## Rv1636 (Universal stress protein Rv1636), Mycobacterium tuberculosis

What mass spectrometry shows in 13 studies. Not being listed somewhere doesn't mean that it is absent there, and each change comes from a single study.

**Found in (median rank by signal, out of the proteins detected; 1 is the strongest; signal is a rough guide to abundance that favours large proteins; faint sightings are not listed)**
• cultured cells: no. 49 of 2000 (11 studies, middle half 38 to 90)

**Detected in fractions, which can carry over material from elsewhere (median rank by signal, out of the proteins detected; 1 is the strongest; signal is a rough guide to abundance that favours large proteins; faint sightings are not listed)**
• cultured cells, culture medium: no. 61 of 760 (2 studies, 24 to 98)

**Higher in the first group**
• culture filtrate of Mycobacterium tuberculosis clinical isolate S169 cultures | acid stress pH 4.5 vs pH 6.5 | 3.3x (n=3)

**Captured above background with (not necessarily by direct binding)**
• anti-FLAG pull-downs from Mycobacterium tuberculosis H37Rv | TB15.3 pull-down vs FLAG control | 450x (n=3)
• anti-FLAG pull-downs from Mycobacterium tuberculosis H37Rv | mutant TB15.3 pull-down vs FLAG control | 360x (n=3)